Retinol dehydrogenase 14 (Rdh14) in Rattus norvegicus

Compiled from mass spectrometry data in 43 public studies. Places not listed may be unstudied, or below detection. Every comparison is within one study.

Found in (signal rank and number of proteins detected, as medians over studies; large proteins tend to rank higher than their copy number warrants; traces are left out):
cerebellar white matter — rank 1200 of 4900 (1 study)
cerebellum molecular layer — rank 1400 of 5100 (1 study)
heart — rank 1600 of 4500 (6 studies, 1300 to 2200)
hippocampus — rank 1800 of 5200 (6 studies, 1600 to 2700)
right ventricle — rank 1900 of 5300 (1 study)
neurointermediate lobe of pituitary — rank 2200 of 7400 (2 studies)
left ventricle — rank 1900 of 5400 (1 study)
kidney tubules — rank 2100 of 5900 (1 study)
medial amygdala — rank 1900 of 4500 (1 study)
glomerulus — rank 2300 of 6200 (1 study)
heart left ventricle — rank 1700 of 3400 (3 studies, 1600 to 2100)
frontal cortex — rank 2200 of 5800 (2 studies, 1700 to 2700)
R28 cells — rank 1900 of 4200 (1 study)
brain — rank 1900 of 3900 (3 studies, 1000 to 2900)
atrial cardiomyocytes — rank 2000 of 4400 (1 study)
left atrium — rank 2300 of 5600 (1 study)
right atrium — rank 2400 of 5700 (1 study)
nucleus accumbens — rank 2600 of 5900 (2 studies)
skeletal muscle — rank 2000 of 3400 (1 study)
cortical neurons — rank 2400 of 4700 (1 study)
cerebral cortex — rank 2300 of 3900 (1 study)
testis — rank 2900 of 5600 (1 study)
kidney — rank 3300 of 7300 (3 studies, 2800 to 3400)
INS-1E cells — rank 3900 of 10000 (1 study)
bone marrow mesenchymal stromal cells — rank 3700 of 7300 (1 study)
cardiomyocytes — rank 3000 of 4700 (2 studies, 2600 to 3500)
cultured neuronal cells — rank 3800 of 6300 (1 study)
spinal cord — rank 4000 of 6700 (2 studies, 3600 to 4500)

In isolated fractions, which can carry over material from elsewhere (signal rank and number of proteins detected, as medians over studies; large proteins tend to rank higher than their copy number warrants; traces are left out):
brain, synaptic vesicles — rank 310 of 3200 (1 study)
L6 myoblasts, membranes — rank 580 of 6200 (1 study)
hippocampus, synaptoneurosomes — rank 1100 of 3800 (1 study)
INS-1E cells, membranes — rank 2100 of 9300 (1 study)

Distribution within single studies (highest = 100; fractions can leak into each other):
skeletal muscle 100, kidney 70, testis 69, lung 38
fractions of INS-1E cells: membranes 100, whole 42, nucleus 21

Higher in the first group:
angiotumoroid (tumor cells plus microvascular fragments) vs microvascular fragment spheroid, in angiotumoroids of primary rat breast tumor cells co-cultured with adipose-derived microvascular fragments in low-attachment culture vs spheroids of rat adipose-derived microvascular fragments grown in low-attachment culture: 1.5× (n=4)
3 days of differentiation vs undifferentiated myoblasts, in membrane-enriched fraction of rat L6 myoblast cell line differentiated into myotubes: 1.3× (n=3)

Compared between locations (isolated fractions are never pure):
membrane fraction vs total lysate, in Rattus norvegicus INS-1E cells: 1.9× higher (n=3)
nucleus vs total lysate, in Rattus norvegicus INS-1E cells: 2.1× lower (n=3)
lung vs kidney, in Rattus norvegicus: 1.9× lower (n=4)
right atrium vs right ventricle, in heart tissue of rats: 1.7× lower (n=3)
leg muscle vs kidney, in Rattus norvegicus: 1.5× higher (n=4)